## srsf1a – Serine/arginine-rich splicing factor 1A in Danio rerio

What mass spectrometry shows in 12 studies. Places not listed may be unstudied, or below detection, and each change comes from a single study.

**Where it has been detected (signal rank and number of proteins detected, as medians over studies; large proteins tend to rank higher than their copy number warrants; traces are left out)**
* PAC2 cells | #240 of 6400 (1 study)
* brain | #130 of 800 (1 study)
* embryo | #400 of 7700 (1 study)
* endothelial cells | #210 of 2000 (1 study)
* liver | #620 of 5200 (1 study)
* ventricle | #920 of 5000 (1 study)
* atrium | #1000 of 5300 (1 study)
* larval trunk | #1100 of 5700 (1 study)
* testis | #530 of 1100 (1 study)
* tectum and habenula | #460 of 720 (1 study)
* telencephalon | #460 of 700 (1 study)
* eye | #950 of 2700 (1 study)
* larva | #1300 of 3700 (2 studies, 280 to 2300)